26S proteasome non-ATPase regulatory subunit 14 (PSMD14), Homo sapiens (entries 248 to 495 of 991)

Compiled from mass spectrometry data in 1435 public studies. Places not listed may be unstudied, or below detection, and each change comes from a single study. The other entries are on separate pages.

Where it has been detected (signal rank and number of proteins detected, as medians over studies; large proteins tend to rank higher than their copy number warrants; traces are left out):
• HCC827 cells [rank 840 of 4500 (2 studies, 240 to 1400)]
• MDA-MB-468 cells [rank 940 of 5600 (5 studies, 640 to 1700)]
• A549 cells (Homo sapiens with Human adenovirus C serotype 5) [rank 940 of 5600 (1 study)]
• HepAD38 cells [rank 830 of 4400 (1 study)]
• H460 cells [rank 870 of 4800 (2 studies, 550 to 1200)]
• pericytes (Homo sapiens with Human immunodeficiency virus 1 with Severe acute respiratory syndrome coronavirus 2) [rank 1000 of 6500 (1 study)]
• hepatocyte-like cells [rank 720 of 3300 (1 study)]
• BT-20 cells [rank 980 of 6000 (2 studies, 590 to 1400)]
• SK-N-BE(2) cells (Homo sapiens with Human alphaherpesvirus 3) [rank 950 of 5600 (1 study)]
• Calu-3 cells [rank 1100 of 7400 (2 studies, 790 to 1400)]
• LX-2 cells [rank 1100 of 7300 (2 studies, 920 to 1200)]
• colon organoids [rank 730 of 3300 (3 studies, 670 to 1000)]
• pericytes (Homo sapiens with Severe acute respiratory syndrome coronavirus 2) [rank 1000 of 6500 (1 study)]
• PEER cells [rank 740 of 3400 (1 study)]
• T cells [rank 740 of 3300 (6 studies, 580 to 1300)]
• HMEC-1 cells [rank 740 of 3300 (1 study)]
• LOUCY cells [rank 770 of 3600 (1 study)]
• PC-3 cells [rank 970 of 5800 (10 studies, middle half 850 to 1100)]
• fibroblasts [rank 970 of 5700 (6 studies, 640 to 1700)]
• reticulocytes [rank 440 of 1200 (1 study)]
• pelvis bone marrow [rank 950 of 5500 (1 study)]
• dermal fibroblasts [rank 980 of 5700 (9 studies, middle half 810 to 1200)]
• iPSC-derived endothelial cells [rank 1100 of 6700 (1 study)]
• RD cells [rank 1100 of 7700 (2 studies, 480 to 1800)]
• gastric tumor tissue [rank 500 of 1500 (1 study)]
• HepG2 cells [rank 1000 of 6000 (20 studies, middle half 840 to 1200)]
• fibroblasts (Homo sapiens with Human betaherpesvirus 5) [rank 1100 of 6900 (1 study)]
• RPE1 cells [rank 720 of 3000 (5 studies, 600 to 990)]
• glioblastoma cells [rank 930 of 5000 (6 studies, 660 to 1500)]
• adipose-derived stem cells [rank 730 of 3100 (1 study)]
• HUVEC-CS cells [rank 1000 of 5900 (1 study)]
• hTERT-BJ-5ta fibroblasts [rank 640 of 2300 (1 study)]
• HEL cells [rank 980 of 5500 (1 study)]
• CCRF-CEM cells [rank 800 of 3600 (1 study)]
• colorectal cancer organoids [rank 900 of 4600 (4 studies, 360 to 1700)]
• MOLT-16 cells [rank 770 of 3400 (1 study)]
• LNCaP cells [rank 940 of 5000 (8 studies, middle half 760 to 1100)]
• WM-266-4 cells [rank 660 of 2500 (1 study)]
• Ishikawa cells [rank 980 of 5400 (2 studies, 890 to 1100)]
• intervertebral disc [rank 500 of 1400 (1 study)]
• H1299 cells [rank 1100 of 7300 (3 studies, 670 to 1500)]
• urothelial tumor cells [rank 820 of 3700 (1 study)]
• pancreatic β-like cell spheroids [rank 650 of 2400 (1 study)]
• A549 cells (Homo sapiens with Simian adenovirus Y25 with Severe acute respiratory syndrome coronavirus 2) [rank 1100 of 6400 (1 study)]
• bone marrow mesenchymal stromal cells [rank 940 of 4800 (2 studies, 760 to 1100)]
• HLE-B3 cells [rank 920 of 4600 (1 study)]
• BT40 cells [rank 920 of 4600 (1 study)]
• SK-HEP-1 cells [rank 820 of 3600 (1 study)]
• SW1990 cells [rank 1100 of 7000 (1 study)]
• gingival fibroblasts (Homo sapiens with Human alphaherpesvirus 1) [rank 980 of 5200 (1 study)]
• LS174T cells [rank 930 of 4700 (2 studies, 810 to 1100)]
• MUTZ-3 cells [rank 880 of 4200 (1 study)]
• cerebral organoids [rank 1000 of 5400 (9 studies, middle half 940 to 1400)]
• A-498 cells [rank 1000 of 5300 (2 studies, 840 to 1200)]
• iPSC-derived myoblasts [rank 1000 of 5700 (1 study)]
• breast [rank 1000 of 5900 (3 studies, 980 to 2100)]
• RKO cells [rank 1000 of 5600 (8 studies, middle half 790 to 1200)]
• Huh7 cells (Homo sapiens with Severe acute respiratory syndrome coronavirus 2) [rank 1100 of 5900 (2 studies, 1000 to 1100)]
• cytotrophoblast progenitor cells [rank 740 of 2900 (1 study)]
• Huh7 cells (Homo sapiens with Zika virus) [rank 590 of 1800 (1 study)]
• P12-ICHIKAWA cells [rank 800 of 3300 (1 study)]
• Caki-2 cells [rank 790 of 3300 (1 study)]
• MM.1S cells [rank 1000 of 5600 (8 studies, middle half 730 to 1300)]
• HSB-2 cells [rank 800 of 3300 (1 study)]
• mammary xenograft tumor (Homo sapiens with Mus musculus) [rank 1200 of 8100 (1 study)]
• dermal lymphatic endothelial cells [rank 950 of 4600 (1 study)]
• MCF-7 cells [rank 910 of 4200 (35 studies, middle half 620 to 1200)]
• U-87 MG cells [rank 1000 of 5200 (4 studies, 790 to 1700)]
• pelvis [rank 1000 of 5400 (1 study)]
• C1R cells [rank 660 of 2200 (1 study)]
• intestinal epithelial cell monolayers [rank 1000 of 5500 (1 study)]
• SW48 cells [rank 820 of 3400 (1 study)]
• KURAMOCHI cells [rank 1000 of 5100 (1 study)]
• skull bone marrow [rank 930 of 4300 (1 study)]
• exocrine pancreas [rank 1100 of 5800 (2 studies, 960 to 1200)]
• medulloblastoma [rank 1200 of 7700 (2 studies, 990 to 1500)]
• NB1 cells [rank 1300 of 8300 (2 studies, 870 to 1700)]
• KM12L4a cells [rank 1100 of 5600 (1 study)]
• Caco-2 cells [rank 990 of 4900 (6 studies, 380 to 1600)]
• N/TERT-1 keratinocytes [rank 1200 of 6900 (1 study)]
• Panc-1 cells [rank 1100 of 5600 (8 studies, middle half 700 to 1200)]
• right ventricle myocardium [rank 730 of 2600 (1 study)]
• A549-hACE2 cells (Homo sapiens with Severe acute respiratory syndrome coronavirus 2) [rank 1200 of 6700 (1 study)]
• bone marrow stromal cells [rank 750 of 2800 (2 studies, 600 to 900)]
• A431/CCKBR cells [rank 840 of 3500 (1 study)]
• ovarian tumor [rank 1200 of 7300 (3 studies, 800 to 1400)]
• iPSC-derived neural cells [rank 1300 of 8300 (1 study)]
• MDA-MB-231-LM2 cells [rank 1100 of 5600 (1 study)]
• jejunal enterocytes [rank 1100 of 6200 (1 study)]
• VCaP cells [rank 1100 of 6300 (2 studies, 980 to 1300)]
• HFFF-TERT fibroblasts (Homo sapiens with Vaccinia virus) [rank 1200 of 6900 (2 studies, 1000 to 1300)]
• pancreatic cancer cell lines [rank 840 of 3500 (1 study)]
• foreskin fibroblasts [rank 780 of 3000 (3 studies, 560 to 1000)]
• myoblasts [rank 740 of 2700 (2 studies, 720 to 760)]
• MDA-MB-231 cells [rank 920 of 4200 (39 studies, middle half 750 to 1100)]
• DKFZ-BT66 cells [rank 1100 of 5700 (1 study)]
• astrocytes [rank 910 of 4000 (3 studies, 710 to 1100)]
• HPNE cells [rank 1000 of 4900 (1 study)]
• HFFF-TERT fibroblasts [rank 1200 of 6900 (2 studies, 1100 to 1300)]
• H9 embryonic stem cells [rank 970 of 4600 (1 study)]
• BJ fibroblasts [rank 720 of 2500 (1 study)]
• pancreatic stellate cells [rank 940 of 4200 (1 study)]
• OE33 cells [rank 970 of 4600 (2 studies, 870 to 1100)]
• LGG275 astrocytoma cells [rank 1000 of 5300 (1 study)]
• OCI-AML5 cells [rank 1100 of 5900 (1 study)]
• MRC-5 cells (Homo sapiens with Simian adenovirus Y25 with Severe acute respiratory syndrome coronavirus 2) [rank 1100 of 5900 (1 study)]
• aortic endothelial cells [rank 1100 of 6100 (2 studies, 1100 to 1200)]
• kidney tubular epithelial cells [rank 1400 of 9200 (1 study)]
• AMO-1 cells [rank 1000 of 5300 (1 study)]
• mature monocyte-derived dendritic cells [rank 890 of 3800 (1 study)]
• peripheral blood AML blasts [rank 1100 of 5500 (1 study)]
• SNU-C5 cells (Homo sapiens with Escherichia coli) [rank 1400 of 9100 (1 study)]
• sperm [rank 740 of 2600 (9 studies, middle half 460 to 770)]
• Huh7 xenograft tumor (Homo sapiens with Mus musculus) [rank 970 of 4400 (1 study)]
• H441 cells [rank 1300 of 7600 (3 studies, 1000 to 1400)]
• KMS-34 cells [rank 1000 of 4700 (1 study)]
• HFFF-TERT fibroblasts (Homo sapiens with Human betaherpesvirus 5) [rank 1200 of 7000 (2 studies, 600 to 1900)]
• T47D cells [rank 960 of 4300 (8 studies, middle half 830 to 1400)]
• SiHa cells (Homo sapiens with Human papillomavirus type 16) [rank 920 of 3900 (1 study)]
• THP-1 macrophages (Homo sapiens with Vaccinia virus) [rank 1200 of 7200 (1 study)]
• SEM cells [rank 1300 of 8100 (1 study)]
• LN-18 cells [rank 700 of 2300 (1 study)]
• Ewing sarcoma xenograft tumors (Homo sapiens with Mus musculus) [rank 1100 of 5600 (1 study)]
• A1847 cells [rank 980 of 4400 (1 study)]
• lung tumor [rank 1000 of 4700 (5 studies, 660 to 1400)]
• endothelial colony forming cells [rank 1300 of 8300 (1 study)]
• peripheral blood leukemia cells [rank 1100 of 5600 (3 studies, 1000 to 1400)]
• A549-hACE2 cells [rank 1200 of 6700 (1 study)]
• HK-2 cells [rank 1000 of 4600 (2 studies, 850 to 1200)]
• hTERT RPE-1 cells [rank 1300 of 7800 (2 studies, 580 to 2000)]
• meibomian gland carcinoma cells [rank 910 of 3800 (1 study)]
• induced hepatocytes [rank 1100 of 5900 (1 study)]
• BT-549 cells [rank 1100 of 5900 (4 studies, 760 to 2000)]
• neural stem cell spheroids [rank 770 of 2600 (1 study)]
• NCH82 cells [rank 760 of 2600 (1 study)]
• SK-N-BE(2)-C cells [rank 1000 of 4700 (1 study)]
• NT2-D1 cells [rank 1000 of 4800 (1 study)]
• brain microvascular endothelial cells [rank 1000 of 4900 (5 studies, 870 to 1600)]
• red blood cells [rank 420 of 760 (5 studies, 260 to 460)]
• urothelial tumoroids [rank 930 of 3800 (1 study)]
• B cells [rank 810 of 2900 (3 studies, 270 to 3000)]
• enteroids [rank 1200 of 6300 (1 study)]
• MOLM-13 cells [rank 1100 of 4800 (4 studies, 570 to 1600)]
• oocytes [rank 660 of 1900 (1 study)]
• T-REx-293 cells [rank 1300 of 7100 (2 studies, 790 to 1800)]
• prefrontal cortex [rank 1400 of 8500 (1 study)]
• pancreas [rank 1000 of 4500 (5 studies, 680 to 1200)]
• U937 cells [rank 1100 of 5400 (6 studies, 830 to 1600)]
• mature monocyte-derived dendritic cells (Homo sapiens with human herpesvirus 1) [rank 940 of 3800 (1 study)]
• JeKo-1 cells [rank 1100 of 5500 (1 study)]
• astrocytes (Homo sapiens with Severe acute respiratory syndrome coronavirus 2) [rank 1100 of 5600 (1 study)]
• skeletal muscle myotubes [rank 890 of 3400 (2 studies, 820 to 970)]
• tumor [rank 1200 of 6200 (1 study)]
• COR-L24 cells [rank 1400 of 8500 (1 study)]
• iPSC-derived cardiomyocytes [rank 1000 of 4600 (8 studies, middle half 870 to 1100)]
• UMRC-2 cells [rank 750 of 2400 (1 study)]
• iPSC-derived neural stem cells (Homo sapiens with Dengue virus) [rank 590 of 1500 (1 study)]
• HFF-1 cells (Homo sapiens with Monkeypox virus) [rank 850 of 3000 (1 study)]
• PSN1 cells [rank 1500 of 8900 (1 study)]
• prostate cancer organoids [rank 1300 of 7100 (1 study)]
• monocyte-derived mature dendritic cells (Homo sapiens with Human alphaherpesvirus 1) [rank 970 of 3900 (1 study)]
• NCI-H660 cells [rank 1500 of 9500 (1 study)]
• KGN cells [rank 990 of 4100 (3 studies, 990 to 1300)]
• NALM-6 cells [rank 1400 of 8100 (1 study)]
• jejunal mucosa [rank 1200 of 6400 (1 study)]
• Huh7 cells (Homo sapiens with Dengue virus) [rank 670 of 1800 (1 study)]
• ALL-SIL cells [rank 900 of 3300 (1 study)]
• bronchial epithelial cells [rank 950 of 3700 (3 studies, 860 to 1100)]
• lens [rank 490 of 980 (1 study)]
• monocyte-derived mature dendritic cells [rank 980 of 3900 (1 study)]
• adipocytes [rank 960 of 3700 (2 studies, 600 to 1300)]
• SCC61 cells [rank 910 of 3300 (1 study)]
• iPSC-derived podocytes [rank 920 of 3400 (1 study)]
• SNU-C5 cells [rank 1400 of 8000 (1 study)]
• bone marrow mesenchymal stem cells [rank 1000 of 4000 (3 studies, 580 to 1600)]
• JSQ-3 cells [rank 900 of 3300 (1 study)]
• THP-1 macrophages [rank 1000 of 4000 (10 studies, middle half 830 to 1300)]
• 786-O cells [rank 690 of 1900 (2 studies, 470 to 910)]
• SCC13 cells [rank 1100 of 4400 (1 study)]
• C-28/I2 cells [rank 980 of 3800 (1 study)]
• SUP-T1 cells [rank 830 of 2700 (2 studies, 810 to 850)]
• iPS cells [rank 990 of 3800 (4 studies, 520 to 1400)]
• iPSC-derived retinal pigment epithelium [rank 1400 of 7600 (1 study)]
• OCI-AML2 cells [rank 1200 of 5200 (2 studies, 860 to 1500)]
• blastocyst [rank 1200 of 5800 (1 study)]
• naive pluripotent stem cells [rank 1000 of 4300 (1 study)]
• SW480 and SW620 cells [rank 970 of 3700 (1 study)]
• NCI-H23 cells [rank 1200 of 5400 (2 studies, 760 to 1600)]
• glioblastoma tumor [rank 900 of 3100 (1 study)]
• Purkinje cells [rank 940 of 3400 (1 study)]
• peripheral blood leukocytes [rank 1000 of 4100 (1 study)]
• 143B cells [rank 1100 of 4500 (1 study)]
• synovial fibroblasts [rank 1200 of 6000 (1 study)]
• intrahepatic cholangiocarcinoma cell lines [rank 830 of 2700 (1 study)]
• Hs 578T cells [rank 1200 of 5600 (2 studies, 700 to 1700)]
• HL-60 cells [rank 1100 of 4600 (6 studies, 480 to 2300)]
• CD4+ CAR-T cells [rank 1200 of 5100 (1 study)]
• OCI-AML3 cells [rank 1100 of 4300 (3 studies, 880 to 1800)]
• right atrium [rank 1200 of 5200 (2 studies, 810 to 1500)]
• mesangial cells [rank 1300 of 6800 (1 study)]
• RC-K8 cells [rank 1400 of 7800 (1 study)]
• neural progenitor cells [rank 760 of 2200 (5 studies, 590 to 1100)]
• U251 cells [rank 1200 of 5400 (3 studies, 740 to 1900)]
• microglia [rank 1400 of 7200 (1 study)]
• memory T cells [rank 1200 of 5500 (1 study)]
• RPTEC/TERT1 cells [rank 950 of 3300 (2 studies, 760 to 1100)]
• CuFi-5 cells [rank 990 of 3700 (1 study)]
• low-grade serous ovarian carcinoma cell lines [rank 1200 of 5500 (1 study)]
• pheochromocytoma cells [rank 990 of 3600 (1 study)]
• HPB-ALL cells [rank 930 of 3200 (1 study)]
• NCI-H292 cells [rank 740 of 2000 (1 study)]
• astrocytes (Homo sapiens with Human immunodeficiency virus 1 with Severe acute respiratory syndrome coronavirus 2) [rank 1200 of 5600 (1 study)]
• glioma stem cells [rank 1400 of 7000 (3 studies, 450 to 2000)]
• subcutaneous adipose tissue [rank 1000 of 3900 (3 studies, 660 to 1400)]
• NB4 cells [rank 1200 of 4900 (2 studies, 960 to 1400)]
• gastric cancer cell lines [rank 1400 of 7500 (1 study)]
• SIG-M5 cells [rank 1300 of 5800 (1 study)]
• bone marrow reticulocytes [rank 700 of 1700 (1 study)]
• SF188 cells [rank 880 of 2800 (1 study)]
• bile duct [rank 1100 of 4600 (1 study)]
• monocyte-derived macrophages [rank 1000 of 3900 (10 studies, middle half 870 to 1100)]
• ERα-CALUX cells [rank 1200 of 4700 (1 study)]
• MKN cells [rank 790 of 2200 (1 study)]
• medulloblastoma tumor [rank 1500 of 8300 (1 study)]
• ARPE-19 cells [rank 1400 of 6600 (2 studies, 1000 to 1700)]
• CHLA-266 cells [rank 880 of 2700 (1 study)]
• Panc 10.05 cells [rank 1300 of 5500 (1 study)]
• LNCaP AI cells [rank 1400 of 6700 (1 study)]
• SK-N-SH cells (Homo sapiens with Japanese encephalitis virus) [rank 960 of 3200 (1 study)]
• KG-1 cells [rank 1300 of 6000 (1 study)]
• SK-N-SH cells (Homo sapiens with West Nile virus) [rank 960 of 3200 (1 study)]
• skin fibroblasts [rank 1100 of 4100 (9 studies, middle half 850 to 1400)]
• SK-N-BE(2) cells [rank 1400 of 6600 (2 studies, 1000 to 1700)]
• iPSC-derived microglia [rank 1200 of 4800 (4 studies, 680 to 2000)]
• dermal microvascular endothelial cells [rank 1400 of 6700 (2 studies, 1300 to 1500)]
• 92-1 cells [rank 930 of 2900 (1 study)]
• prostate tumor xenograft [rank 660 of 1500 (1 study)]
• chronic lymphocytic leukemia cells [rank 1100 of 3800 (3 studies, 800 to 1500)]
• rectal cancer [rank 1100 of 4000 (1 study)]
• SQ20B cells [rank 980 of 3200 (1 study)]
• colon cancer cells [rank 1400 of 6100 (1 study)]
• articular cartilage [rank 1100 of 3800 (2 studies, 410 to 1700)]
• Caco-2 cells (Homo sapiens with Severe acute respiratory syndrome coronavirus 2) [rank 1200 of 5100 (4 studies, 1000 to 1700)]
• synovial membrane [rank 1400 of 7000 (1 study)]
• mature monocyte-derived dendritic cells (Homo sapiens with human herpesvirus 2) [rank 1100 of 3800 (1 study)]
• HaCaT cells [rank 990 of 3200 (8 studies, middle half 790 to 1100)]
• monocyte-derived mature dendritic cells (Homo sapiens with Human alphaherpesvirus 2) [rank 1100 of 3900 (1 study)]
• cholangiocytes [rank 1500 of 7500 (1 study)]